# SBDS – Ribosome maturation protein SBDS, Canis lupus

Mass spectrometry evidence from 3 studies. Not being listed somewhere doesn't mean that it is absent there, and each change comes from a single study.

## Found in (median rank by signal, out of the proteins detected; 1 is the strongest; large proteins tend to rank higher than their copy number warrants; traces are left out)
* MDCK cells (Canis lupus familiaris with Influenza A virus)  #340 of 1300 (1 study)
* endothelial colony-forming cells  #1200 of 7200 (1 study)
* SI-6 cells (Canis lupus familiaris with Influenza A virus)  #570 of 1300 (1 study)
* mammary tumor  #1200 of 2000 (1 study)